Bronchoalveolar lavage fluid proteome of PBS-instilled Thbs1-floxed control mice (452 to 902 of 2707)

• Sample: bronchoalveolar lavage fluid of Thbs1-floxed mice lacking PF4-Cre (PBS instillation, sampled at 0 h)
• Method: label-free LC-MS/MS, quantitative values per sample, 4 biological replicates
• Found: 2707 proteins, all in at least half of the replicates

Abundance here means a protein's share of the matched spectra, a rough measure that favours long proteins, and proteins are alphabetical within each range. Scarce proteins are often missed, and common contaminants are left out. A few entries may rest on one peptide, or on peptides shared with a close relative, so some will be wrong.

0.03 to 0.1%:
• Abhd14b, Putative protein-lysine deacylase ABHD14B
• Acaa2, 3-ketoacyl-CoA thiolase, mitochondrial
• Acot1, Acyl-coenzyme A thioesterase 1
• Adss2, Adenylosuccinate synthetase isozyme 2
• Ahsa1, Activator of 90 kDa heat shock protein ATPase homolog 1
• Aldh3b1, Aldehyde dehydrogenase family 3 member B1
• Aldh7a1, Alpha-aminoadipic semialdehyde dehydrogenase
• Aldoc, Fructose-bisphosphate aldolase C
• Anxa8, Annexin A8
• Aox1, Aldehyde oxidase 1
• Arcn1, Coatomer subunit delta
• Arpc1b, Actin-related protein 2/3 complex subunit 1B
• Asl, Argininosuccinate lyase
• Ca1, Carbonic anhydrase 1
• Ca3, Carbonic anhydrase 3
• Calm1, Calmodulin-1
• Calu, Calumenin
• Canx, Calnexin
• Cast, Calpastatin
• Cct6a, T-complex protein 1 subunit zeta
• Cct7, T-complex protein 1 subunit eta
• Cfp, Properdin
• Clic5, Chloride intracellular channel protein 5
• Clic6, Chloride intracellular channel protein 6
• Copb2, Coatomer subunit beta'
• Csad, Cysteine sulfinic acid decarboxylase
• Csrp1, Cysteine and glycine-rich protein 1
• Cst3, Cystatin-C
• Cyp2b10, Cytochrome P450 2B10
• Cyrib, CYFIP-related Rac1 interactor B
• Dctn1, Dynactin subunit 1
• Ddt, D-dopachrome decarboxylase
• Ddx5, Probable ATP-dependent RNA helicase DDX5
• Dmbt1, Scavenger receptor cysteine-rich domain-containing protein DMBT1
• Dpp4, Dipeptidyl peptidase 4
• Ehd2, EH domain-containing protein 2
• Eif3a, Eukaryotic translation initiation factor 3 subunit A
• Flnb, Filamin-B
• Gfpt1, Glutamine--fructose-6-phosphate aminotransferase [isomerizing] 1
• Glud1, Glutamate dehydrogenase 1, mitochondrial
• Got2, Aspartate aminotransferase, mitochondrial
• Gss, Glutathione synthetase
• Hadha, Trifunctional enzyme subunit alpha, mitochondrial
• Hnrnpa3, Heterogeneous nuclear ribonucleoprotein A3
• Hnrnpm, Heterogeneous nuclear ribonucleoprotein M
• Hnrnpu, Heterogeneous nuclear ribonucleoprotein U
• Hyou1, Hypoxia up-regulated protein 1
• Ifi30, Gamma-interferon-inducible lysosomal thiol reductase
• Iglc2, Ig lambda-2 chain C region
• Inmt, Indolethylamine N-methyltransferase
• Klk1, Kallikrein-1
• Lgals3bp, Galectin-3-binding protein
• Mapk3, Mitogen-activated protein kinase 3
• Me1, NADP-dependent malic enzyme
• Met, Hepatocyte growth factor receptor
• Mvp, Major vault protein
• Myh10, Myosin-10
• Myh11, Myosin-11
• Naxe, NAD(P)H-hydrate epimerase
• Ncl, Nucleolin
• Nebl, LIM zinc-binding domain-containing Nebulette
• Niban1, Protein Niban 1
• Nt5e, 5'-nucleotidase
• Obp1a, Odorant-binding protein 1a
• Ogdh, 2-oxoglutarate dehydrogenase complex component E1
• Ola1, Obg-like ATPase 1
• Otub1, Ubiquitin thioesterase OTUB1
• Pdia4, Protein disulfide-isomerase A4
• Pgrmc1, Membrane-associated progesterone receptor component 1
• Pir, Pirin
• Pls1, Plastin-1
• Ppp1ca, Serine/threonine-protein phosphatase PP1-alpha catalytic subunit
• Ppp2r1a, Serine/threonine-protein phosphatase 2A 65 kDa regulatory subunit A alpha isoform
• Pros1, Vitamin K-dependent protein S
• Psma6, Proteasome subunit alpha type-6
• Psmb1, Proteasome subunit beta type-1
• Psmc2, 26S proteasome regulatory subunit 7
• Psmd11, 26S proteasome non-ATPase regulatory subunit 11
• Psmd2, 26S proteasome non-ATPase regulatory subunit 2
• Ptprf, Receptor-type tyrosine-protein phosphatase F
• Q91V76, Ester hydrolase C11orf54 homolog
• Rpl4, Large ribosomal subunit protein uL4
• Rps16, Small ribosomal subunit protein uS9
• Rps4x, Small ribosomal subunit protein eS4
• Rps6, Small ribosomal subunit protein eS6
• Rps6ka3, Ribosomal protein S6 kinase alpha-3
• Sacm1l, Phosphatidylinositol-3-phosphatase SAC1
• Samhd1, Deoxynucleoside triphosphate triphosphohydrolase SAMHD1
• Sars1, Serine--tRNA ligase, cytoplasmic
• Serping1, Plasma protease C1 inhibitor
• sp.LYSC.HUMAN.
• Sptb, Spectrin beta chain, erythrocytic
• Tpm1, Tropomyosin alpha-1 chain
• Tpt1, Translationally-controlled tumor protein
• Ube2v2, Ubiquitin-conjugating enzyme E2 variant 2
• Usp9x, Ubiquitin carboxyl-terminal hydrolase 9X
• Vasp, Vasodilator-stimulated phosphoprotein

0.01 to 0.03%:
• A1bg, Alpha-1B-glycoprotein
• Abce1, ATP-binding cassette sub-family E member 1
• Acaca, Acetyl-CoA carboxylase 1
• Acadvl, Very long-chain specific acyl-CoA dehydrogenase, mitochondrial
• Acat1, Acetyl-CoA acetyltransferase, mitochondrial
• Acin1, Apoptotic chromatin condensation inducer in the nucleus
• Acot7, Cytosolic acyl coenzyme A thioester hydrolase
• Acsf2, Medium-chain acyl-CoA ligase ACSF2, mitochondrial
• Acsl5, Long-chain-fatty-acid--CoA ligase 5
• Acss1, Acetyl-coenzyme A synthetase 2-like, mitochondrial
• Acss2, Acetyl-coenzyme A synthetase, cytoplasmic
• Adgrf5, Adhesion G protein-coupled receptor F5
• Adh1, Alcohol dehydrogenase 1
• Adsl, Adenylosuccinate lyase
• Ahcyl1, S-adenosylhomocysteine hydrolase-like protein 1
• Ak1, Adenylate kinase isoenzyme 1
• Ak3, GTP:AMP phosphotransferase AK3, mitochondrial
• Akr1c18, Aldo-keto reductase family 1 member C18
• Akr7a2, Aflatoxin B1 aldehyde reductase member 2
• Aldh3a2, Aldehyde dehydrogenase family 3 member A2
• Aldh6a1, Methylmalonate-semialdehyde/malonate-semialdehyde dehydrogenase [acylating], mitochondrial
• Aldh9a1, 4-trimethylaminobutyraldehyde dehydrogenase
• Alox15, Polyunsaturated fatty acid lipoxygenase ALOX15
• Amy2a5, Pancreatic alpha-amylase 2a5
• Ank1, Ankyrin-1
• Anp32a, Acidic leucine-rich nuclear phosphoprotein 32 family member A
• Anp32b, Acidic leucine-rich nuclear phosphoprotein 32 family member B
• Ap2b1, AP-2 complex subunit beta
• Apmap, Adipocyte plasma membrane-associated protein
• App, Amyloid-beta precursor protein
• Arf4, ADP-ribosylation factor 4
• Arf5, ADP-ribosylation factor 5
• Arhgdib, Rho GDP-dissociation inhibitor 2
• Arpc4, Actin-related protein 2/3 complex subunit 4
• Arpc5, Actin-related protein 2/3 complex subunit 5
• Atg7, Ubiquitin-like modifier-activating enzyme ATG7
• Atp2a3, Sarcoplasmic/endoplasmic reticulum calcium ATPase 3
• Atp6v1h, V-type proton ATPase subunit H
• Basp1, Brain acid soluble protein 1
• Bcap31, B-cell receptor-associated protein 31
• Blmh, Bleomycin hydrolase
• Bpgm, Bisphosphoglycerate mutase
• Bpifa1, BPI fold-containing family A member 1
• Bzw1, eIF5-mimic protein 2
• C2, Complement C2
• Ca8, Carbonic anhydrase-related protein
• Cab39l, Calcium-binding protein 39-like
• Cad, Multifunctional protein CAD
• Capg, Macrophage-capping protein
• Capzb, F-actin-capping protein subunit beta
• Cavin2, Caveolae-associated protein 2
• Cd36, Platelet glycoprotein 4
• Cdc37, Hsp90 co-chaperone Cdc37
• Cdh1, Cadherin-1
• Cdv3, Protein CDV3
• Ces1f, Carboxylesterase 1F
• Chordc1, Cysteine and histidine-rich domain-containing protein 1
• Ckmt1, Creatine kinase U-type, mitochondrial
• Clic4, Chloride intracellular channel protein 4
• Clip1, CAP-Gly domain-containing linker protein 1
• Col6a1, Collagen alpha-1(VI) chain
• Copb1, Coatomer subunit beta
• Cops5, COP9 signalosome complex subunit 5
• Coro1b, Coronin-1B
• Cpne1, Copine-1
• Crip2, Cysteine-rich protein 2
• Cryl1, Lambda-crystallin homolog
• Cstb, Cystatin-B
• Ctbs, Di-N-acetylchitobiase
• Ctnna1, Catenin alpha-1
• Ctsh, Pro-cathepsin H
• Cttn, Src substrate cortactin
• Cyfip1, Cytoplasmic FMR1-interacting protein 1
• Cyp4a12b, Cytochrome P450 4A12B
• Czib, CXXC motif containing zinc binding protein
• Dbnl, Drebrin-like protein
• Ddi2, Protein DDI1 homolog 2
• Ddx19a, ATP-dependent RNA helicase DDX19A
• Ddx3x, ATP-dependent RNA helicase DDX3X
• Decr1, 2,4-dienoyl-CoA reductase [(3E)-enoyl-CoA-producing], mitochondrial
• Dlat, Dihydrolipoyllysine-residue acetyltransferase component of pyruvate dehydrogenase complex, mitochondrial
• Dld, Dihydrolipoyl dehydrogenase, mitochondrial
• Dnah5, Dynein axonemal heavy chain 5
• Dnm2, Dynamin-2
• Dnpep, Aspartyl aminopeptidase
• Dpysl3, Dihydropyrimidinase-related protein 3
• Ear1, Eosinophil cationic protein 1
• Ear2, Eosinophil cationic protein 2
• Ecm1, Extracellular matrix protein 1
• Efhd2, EF-hand domain-containing protein D2
• Eif2s1, Eukaryotic translation initiation factor 2 subunit 1
• Eif3b, Eukaryotic translation initiation factor 3 subunit B
• Eif3c, Eukaryotic translation initiation factor 3 subunit C
• Eif4b, Eukaryotic translation initiation factor 4B
• Eif4g1, Eukaryotic translation initiation factor 4 gamma 1
• Eif4h, Eukaryotic translation initiation factor 4H
• Eppk1, Epiplakin
• Eps8l2, Epidermal growth factor receptor kinase substrate 8-like protein 2
• Erap1, Endoplasmic reticulum aminopeptidase 1
• Erp44, Endoplasmic reticulum resident protein 44
• F13a1, Coagulation factor XIII A chain
• F13b, Coagulation factor XIII B chain
• F7, Coagulation factor VII
• Fabp3, Fatty acid-binding protein, heart
• Fabp4, Fatty acid-binding protein, adipocyte
• Fbl, rRNA 2'-O-methyltransferase fibrillarin
• Fbln1, Fibulin-1
• Fbln5, Fibulin-5
• Fgfr2, Fibroblast growth factor receptor 2
• Fkbp1a, Peptidyl-prolyl cis-trans isomerase FKBP1A
• Fth1, Ferritin heavy chain
• Galk1, Galactokinase
• Galk2, N-acetylgalactosamine kinase
• Gars1, Glycine--tRNA ligase
• Gart, Trifunctional purine biosynthetic protein adenosine-3
• Glo1, Lactoylglutathione lyase
• Gm2a, Ganglioside GM2 activator
• Gmds, GDP-mannose 4,6 dehydratase
• Gmppb, Mannose-1-phosphate guanylyltransferase catalytic subunit beta
• Gnai2, Guanine nucleotide-binding protein G(i) subunit alpha-2
• Gnb1, Guanine nucleotide-binding protein G(I)/G(S)/G(T) subunit beta-1
• Gnb2, Guanine nucleotide-binding protein G(I)/G(S)/G(T) subunit beta-2
• Gpt, Alanine aminotransferase 1
• Gspt1, Eukaryotic peptide chain release factor GTP-binding subunit ERF3A
• Gstm3, Glutathione S-transferase Mu 3
• Gstt1, Glutathione S-transferase theta-1
• Gstt3, Glutathione S-transferase theta-3
• Gstz1, Maleylacetoacetate isomerase
• Gusb, Beta-glucuronidase
• H1-0, Histone H1.0
• H2-Ab1, H-2 class II histocompatibility antigen, A beta chain
• Hadhb, Trifunctional enzyme subunit beta, mitochondrial
• Hagh, Hydroxyacylglutathione hydrolase, mitochondrial
• Hars1, Histidine--tRNA ligase, cytoplasmic
• Hdlbp, Vigilin
• Hgfac, Hepatocyte growth factor activator serine protease
• Hnmt, Histamine N-methyltransferase
• Hnrnpa1, Heterogeneous nuclear ribonucleoprotein A1
• Hnrnpab, Heterogeneous nuclear ribonucleoprotein A/B
• Hnrnpf, Heterogeneous nuclear ribonucleoprotein F
• Hnrnph1, Heterogeneous nuclear ribonucleoprotein H
• Hprt1, Hypoxanthine-guanine phosphoribosyltransferase
• Hsd17b4, Peroxisomal multifunctional enzyme type 2
• Hspa9, Stress-70 protein, mitochondrial
• Hspe1, 10 kDa heat shock protein, mitochondrial
• Ide, Insulin-degrading enzyme
• Igfals, Insulin-like growth factor-binding protein complex acid labile subunit
• Igfbp6, Insulin-like growth factor-binding protein 6
• Igkv12-41, Immunoglobulin kappa chain variable 12-41
• Igkv6-17, Immunoglobulin kappa chain variable 6-17
• Immt, MICOS complex subunit Mic60
• Impa1, Inositol monophosphatase 1
• Ipo5, Importin-5
• Iqgap2, Ras GTPase-activating-like protein IQGAP2
• Isyna1, Inositol-3-phosphate synthase 1
• Itgax, Integrin alpha-X
• Itgb2, Integrin beta-2
• Itih3, Inter-alpha-trypsin inhibitor heavy chain H3
• Khsrp, Far upstream element-binding protein 2
• Kpnb1, Importin subunit beta-1
• Krt20, Keratin, type I cytoskeletal 20
• Lgals1, Galectin-1
• Lipf, Gastric triacylglycerol lipase
• Lman2, Vesicular integral-membrane protein VIP36
• Lrp2, Low-density lipoprotein receptor-related protein 2
• Lrrfip1, Leucine-rich repeat flightless-interacting protein 1
• Lsp1, Lymphocyte-specific protein 1
• Map2k1, Dual specificity mitogen-activated protein kinase kinase 1
• Mapk1, Mitogen-activated protein kinase 1
• Mfge8, Lactadherin
• Mgst1, Microsomal glutathione S-transferase 1
• Mri1, Methylthioribose-1-phosphate isomerase
• Mtap, S-methyl-5'-thioadenosine phosphorylase
• Muc1, Mucin-1
• Myo1b, Unconventional myosin-Ib
• Myo1c, Unconventional myosin-Ic
• Naca, Nascent polypeptide-associated complex subunit alpha, muscle-specific form
• Nampt, Nicotinamide phosphoribosyltransferase
• Nans, N-acetylneuraminate-9-phosphate synthase
• Nars1, Asparagine--tRNA ligase, cytoplasmic
• Naxd, ATP-dependent (S)-NAD(P)H-hydrate dehydratase
• Nedd4, E3 ubiquitin-protein ligase NEDD4
• Ngp, Neutrophilic granule protein
• Nhlrc2, NHL repeat-containing protein 2
• Nit1, Deaminated glutathione amidase
• Nolc1, Nucleolar and coiled-body phosphoprotein 1
• Nop56, Nucleolar protein 56
• Npm1, Nucleophosmin
• Nqo1, NAD(P)H dehydrogenase [quinone] 1
• Nqo2, Ribosyldihydronicotinamide dehydrogenase [quinone]
• Nrdc, Nardilysin
• Nsf, Vesicle-fusing ATPase
• Obp1b, Odorant-binding protein 1b
• Oplah, 5-oxoprolinase
• Orm1, Alpha-1-acid glycoprotein 1
• Orm2, Alpha-1-acid glycoprotein 2
• Osbp, Oxysterol-binding protein 1
• Ostf1, Osteoclast-stimulating factor 1
• P01631, Ig kappa chain V-II region 26-10
• P01747, Ig heavy chain V region 36-65
• P01801, Ig heavy chain V-III region J606
• P06330, Ig heavy chain V region AC38 205.12
• Pacsin2, Protein kinase C and casein kinase substrate in neurons protein 2
• Paics, Bifunctional phosphoribosylaminoimidazole carboxylase/phosphoribosylaminoimidazole succinocarboxamide synthetase
• Pak2, Serine/threonine-protein kinase PAK 2
• Pakap, PALM2-AKAP2 fusion protein
• Pam, Peptidyl-glycine alpha-amidating monooxygenase
• Pccb, Propionyl-CoA carboxylase beta chain, mitochondrial
• Pcmt1, Protein-L-isoaspartate(D-aspartate) O-methyltransferase
• Pdia6, Protein disulfide-isomerase A6
• Pdlim1, PDZ and LIM domain protein 1
• Pdxk, Pyridoxal kinase
• Pepd, Xaa-Pro dipeptidase
• Pfkm, ATP-dependent 6-phosphofructokinase, muscle type
• Pfkp, ATP-dependent 6-phosphofructokinase, platelet type
• Pfn2, Profilin-2
• Pgm2, Phosphopentomutase
• Pgm2l1, Glucose 1,6-bisphosphate synthase
• Pgp, Glycerol-3-phosphate phosphatase
• Phb2, Prohibitin-2
• Phgdh, D-3-phosphoglycerate dehydrogenase
• Phpt1, 14 kDa phosphohistidine phosphatase
• Pitpna, Phosphatidylinositol transfer protein alpha isoform
• Pitpnb, Phosphatidylinositol transfer protein beta isoform
• Plaa, Phospholipase A-2-activating protein
• Plin3, Perilipin-3
• Pltp, Phospholipid transfer protein
• Plxdc2, Plexin domain-containing protein 2
• Pmm2, Phosphomannomutase 2
• Pon1, Serum paraoxonase/arylesterase 1
• Pon3, Serum paraoxonase/lactonase 3
• Ppa1, Inorganic pyrophosphatase
• Ppid, Peptidyl-prolyl cis-trans isomerase D
• Ppm1a, Protein phosphatase 1A
• Ppp1cb, Serine/threonine-protein phosphatase PP1-beta catalytic subunit
• Ppp2ca, Serine/threonine-protein phosphatase 2A catalytic subunit alpha isoform
• Ppp3ca, Protein phosphatase 3 catalytic subunit alpha
• Prkar2b, cAMP-dependent protein kinase type II-beta regulatory subunit
• Prnp, Major prion protein
• Prps1, Ribose-phosphate pyrophosphokinase 1
• Prps2, Ribose-phosphate pyrophosphokinase 2
• Prss8, Prostasin
• Psap, Prosaposin
• Psma3, Proteasome subunit alpha type-3
• Psma5, Proteasome subunit alpha type-5
• Psma7, Proteasome subunit alpha type-7
• Psmb3, Proteasome subunit beta type-3
• Psmb4, Proteasome subunit beta type-4
• Psmb5, Proteasome subunit beta type-5
• Psmc6, 26S proteasome regulatory subunit 10B
• Psmd1, 26S proteasome non-ATPase regulatory subunit 1
• Psmd12, 26S proteasome non-ATPase regulatory subunit 12
• Psmd3, 26S proteasome non-ATPase regulatory subunit 3
• Psmd5, 26S proteasome non-ATPase regulatory subunit 5
• Psme1, Proteasome activator complex subunit 1
• Psme2, Proteasome activator complex subunit 2
• Ptma, Prothymosin alpha
• Ptms, Parathymosin
• Ptpn11, Tyrosine-protein phosphatase non-receptor type 11
• Ptpn6, Tyrosine-protein phosphatase non-receptor type 6
• Ptprm, Receptor-type tyrosine-protein phosphatase mu
• Pvalb, Parvalbumin alpha
• Qars1, Glutamine--tRNA ligase
• Rab10, Ras-related protein Rab-10
• Rab14, Ras-related protein Rab-14
• Rab2a, Ras-related protein Rab-2A
• Rab35, Ras-related protein Rab-35
• Rab5b, Ras-related protein Rab-5B
• Rab8a, Ras-related protein Rab-8A
• Rab8b, Ras-related protein Rab-8B
• Rack1, Small ribosomal subunit protein RACK1
• Ranbp1, Ran-specific GTPase-activating protein
• Rap1a, Ras-related protein Rap-1A
• Rap1b, Ras-related protein Rap-1b
• Rars1, Arginine--tRNA ligase, cytoplasmic
• Rbbp9, Serine hydrolase RBBP9
• Rbp4, Retinol-binding protein 4
• Rhog, Rho-related GTP-binding protein RhoG
• Rpia, Ribose-5-phosphate isomerase
• Rpl13, Large ribosomal subunit protein eL13
• Rpl23, Large ribosomal subunit protein uL14
• Rpl23a, Large ribosomal subunit protein uL23
• Rpl24, Large ribosomal subunit protein eL24
• Rpl3, Large ribosomal subunit protein uL3
• Rpl35a, Large ribosomal subunit protein eL33
• Rpl38, Large ribosomal subunit protein eL38
• Rpl5, Large ribosomal subunit protein uL18
• Rpl7, Large ribosomal subunit protein uL30
• Rps11, Small ribosomal subunit protein uS17
• Rps13, Small ribosomal subunit protein uS15
• Rps14, Small ribosomal subunit protein uS11
• Rps15a, Small ribosomal subunit protein uS8
• Rps18, Small ribosomal subunit protein uS13
• Rps19, Small ribosomal subunit protein eS19
• Rps21, Small ribosomal subunit protein eS21
• Rps6ka1, Ribosomal protein S6 kinase alpha-1
• Rps8, Small ribosomal subunit protein eS8
• Rps9, Small ribosomal subunit protein uS4
• Rpsa, Small ribosomal subunit protein uS2
• Rtcb, RNA-splicing ligase RtcB homolog
• Ruvbl1, RuvB-like 1
• Sbds, Ribosome maturation protein SBDS
• Scrn2, Secernin-2
• Sdha, Succinate dehydrogenase [ubiquinone] flavoprotein subunit, mitochondrial
• Sec23b, Protein transport protein Sec23B
• Septin7, Septin-7
• Serpina10, Protein Z-dependent protease inhibitor
• Shtn1, Shootin-1
• Slc25a11, Mitochondrial 2-oxoglutarate/malate carrier protein
• Slc25a4, ADP/ATP translocase 1
• Slc34a2, Sodium-dependent phosphate transport protein 2B
• Sms, Spermine synthase
• Snx2, Sorting nexin-2
• Snx5, Sorting nexin-5
• Sord, Sorbitol dehydrogenase
• sp.CATA.HUMAN.
• sp.CATD.HUMAN.
• sp.SPA.STAA8
• Srsf3, Serine/arginine-rich splicing factor 3
• St13, Hsc70-interacting protein
• Stard10, START domain-containing protein 10
• Stat3, Signal transducer and activator of transcription 3
• Stxbp2, Syntaxin-binding protein 2
• Suclg2, Succinate--CoA ligase [GDP-forming] subunit beta, mitochondrial
• Swap70, Switch-associated protein 70
• Tagln, Transgelin
• Tars1, Threonine--tRNA ligase 1, cytoplasmic
• Tcn2, Transcobalamin-2
• Tcof1, Treacle protein
• Thnsl2, Threonine synthase-like 2
• Tmpo, Lamina-associated polypeptide 2, isoforms beta/delta/epsilon/gamma
• Tmsb4x, Thymosin beta-4
• Tnks1bp1, 182 kDa tankyrase-1-binding protein
• Top2a, DNA topoisomerase 2-alpha
• Tpp2, Tripeptidyl-peptidase 2
• Ttc38, Tetratricopeptide repeat protein 38
• Ttll12, Tubulin--tyrosine ligase-like protein 12
• Tufm, Elongation factor Tu, mitochondrial
• Txnl1, Thioredoxin-like protein 1
• Ube2d3, Ubiquitin-conjugating enzyme E2 D3
• Ubr4, E3 ubiquitin-protein ligase UBR4
• Uggt1, UDP-glucose:glycoprotein glucosyltransferase 1
• Ugp2, UTP--glucose-1-phosphate uridylyltransferase
• Uqcrc1, Cytochrome b-c1 complex subunit 1, mitochondrial
• Uqcrc2, Cytochrome b-c1 complex subunit 2, mitochondrial
• Usp14, Ubiquitin carboxyl-terminal hydrolase 14
• Vat1, Synaptic vesicle membrane protein VAT-1 homolog
• Vdac2, Non-selective voltage-gated ion channel VDAC2
• Vdac3, Non-selective voltage-gated ion channel VDAC3
• Vps35, Vacuolar protein sorting-associated protein 35
• Wfdc2, WAP four-disulfide core domain protein 2
• Yars1, Tyrosine--tRNA ligase, cytoplasmic
• Ybx1, Y-box-binding protein 1
• Ykt6, Synaptobrevin homolog YKT6